TG 58:0

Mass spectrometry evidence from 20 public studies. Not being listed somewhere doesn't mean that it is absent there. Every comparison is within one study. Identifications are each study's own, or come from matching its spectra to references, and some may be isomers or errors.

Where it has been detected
blood plasma (Homo sapiens) | 5 studies
blood serum (Homo sapiens) | 2 studies
blood plasma (Rattus norvegicus) | 2 studies
subcutaneous adipose tissue (Homo sapiens) | 1 study
K562 cells (Homo sapiens) | 1 study
BT-549 cells (Homo sapiens) | 1 study
22Rv1 cells (Homo sapiens) | 1 study
HCT116 cells (Homo sapiens) | 1 study
HEK293T cells (Homo sapiens) | 1 study
Hep3B cells (Homo sapiens) | 1 study
sciatic nerve (Mus musculus) | 1 study
kidney (Mus musculus) | 1 study
heart (Mus musculus) | 1 study
MC38 tumor (Mus musculus) | 1 study
visceral adipose tissue (Mus musculus) | 1 study

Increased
after meal vs before meal, control low-fat diet, in blood plasma of rats fed a low-fat control diet: 2.2-fold (n=10)
after meal vs before meal, high-fat diet, in blood plasma of rats fed a high-fat diet: 1.6-fold (n=10)
high-fat diet vs low-fat control diet, before meal, in blood plasma of rats fed a high-fat diet vs blood plasma of rats fed a low-fat control diet: 1.8-fold (n=10)
outer layer of 3D spheroid vs 2D monolayer, in human HCT 116 colon carcinoma cells: 3.8-fold (n=4)
db/db diabetic vs db/m control, in sciatic nerve of mice: 1.7-fold (n=10)

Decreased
6 months vs baseline on the Ornish diet, in plasma of obese postmenopausal breast cancer survivors on the Ornish diet weight-loss program: 2.8-fold (n=10)
eleostearic acid (25 µM, 8 h) vs vehicle, both with non-targeting siRNA, in human BT-549 breast cancer cells: 1.6-fold (n=3)
oleic acid (24 h) vs basal medium, in wild-type PNPLA3 cells, in human Hep3B cells expressing wild-type PNPLA3: 2.8-fold (n=12)